Title: PKH3 (Serine/threonine-protein kinase PKH3), Saccharomyces cerevisiae

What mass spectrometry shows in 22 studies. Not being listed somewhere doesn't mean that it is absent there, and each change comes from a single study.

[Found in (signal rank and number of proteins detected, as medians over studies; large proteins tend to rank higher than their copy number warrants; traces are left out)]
cultured cells	no. 2300 of 3900 (16 studies, middle half 1500 to 2700)

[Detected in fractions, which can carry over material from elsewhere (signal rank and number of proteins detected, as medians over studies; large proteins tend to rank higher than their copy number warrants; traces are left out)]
cultured cells, chromatin	no. 780 of 4600 (1 study)
cultured cells, crude membranes	no. 850 of 3500 (1 study)

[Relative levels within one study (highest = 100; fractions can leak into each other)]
fractions of cultured cells: crude membranes 100, ER membranes, Rtn1 immunoisolation 95, carbonate-washed membranes 94, whole 55

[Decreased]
clarified lysate of Saccharomyces cerevisiae BY4742 cells from log-phase culture | desiccated and rehydrated soluble fraction vs total lysate | 2.3-fold (n=3)

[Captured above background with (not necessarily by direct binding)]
anti-HA pull-downs from Saccharomyces cerevisiae cell lysates | HA-PUB1 WT pull-down vs background control pull-down | 4.2-fold (n=5)

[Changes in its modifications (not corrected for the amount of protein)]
S472 phosphorylation (Q03306): Saccharomyces cerevisiae wild-type cells grown in synthetic dextrose complete medium | nitrogen starvation vs exponential growth, wild type | 2.6-fold lower (n=6)
S475 phosphorylation (Q03306): Saccharomyces cerevisiae wild-type cells grown in synthetic dextrose complete medium | nitrogen starvation vs exponential growth, wild type | 1.6-fold lower (n=6)
S676 phosphorylation (Q03306): Saccharomyces cerevisiae cells grown in synthetic dextrose complete medium | rapamycin for 1 h vs untreated, in npr1 deletion cells | 1.6-fold higher (n=3)
S680 phosphorylation (Q03306): Saccharomyces cerevisiae cells grown in SD medium | 8 days of starvation vs exponential growth, both untreated | 3.2-fold higher (n=3)
S680 phosphorylation (Q03306): Saccharomyces cerevisiae cells grown in SD medium | heat shock vs exponential growth, both untreated | 4-fold higher (n=3)
S680 phosphorylation (Q03306): Saccharomyces cerevisiae wild-type cells grown in synthetic dextrose complete medium | nitrogen starvation vs exponential growth, wild type | 1.7-fold lower (n=6)
S684 phosphorylation (Q03306): Saccharomyces cerevisiae cells grown in synthetic dextrose complete medium | rapamycin for 1 h vs untreated, in npr1 deletion cells | 1.7-fold lower (n=3)
S684 phosphorylation (Q03306): Saccharomyces cerevisiae BY4741 cells | starvation vs exponential growth | 3.2-fold lower (n=2)
S696 phosphorylation (Q03306): Saccharomyces cerevisiae cells grown in SD medium | heat shock vs exponential growth, both untreated | quantified only in exponential untreated (n=3)
S696 phosphorylation (Q03306): Saccharomyces cerevisiae BY4741 cells | starvation vs exponential growth | 2.9-fold lower (n=2)
S712 phosphorylation (Q03306): Saccharomyces cerevisiae cells grown in SD medium | heat shock vs exponential growth, both untreated | quantified only in heat shock untreated (n=3)
S753 phosphorylation (Q03306): Saccharomyces cerevisiae cells grown in synthetic dextrose complete medium | rim15 deletion vs wild type, both treated with rapamycin for 1 h | 3.4-fold lower (n=3)
S834 phosphorylation (Q03306): Saccharomyces cerevisiae wild-type cells grown in synthetic dextrose complete medium | nitrogen starvation vs exponential growth, wild type | 1.8-fold lower (n=6)
S871 phosphorylation (Q03306): Saccharomyces cerevisiae BY4741 cells | starvation vs exponential growth | 39-fold higher (n=2)
T760 phosphorylation (Q03306): Saccharomyces cerevisiae cells grown in synthetic dextrose complete medium | rim15 deletion vs wild type, both treated with rapamycin for 1 h | 2.5-fold lower (n=3)
T760 phosphorylation (Q03306): Saccharomyces cerevisiae wild-type cells grown in synthetic dextrose complete medium | nitrogen starvation vs exponential growth, wild type | 2.8-fold lower (n=6)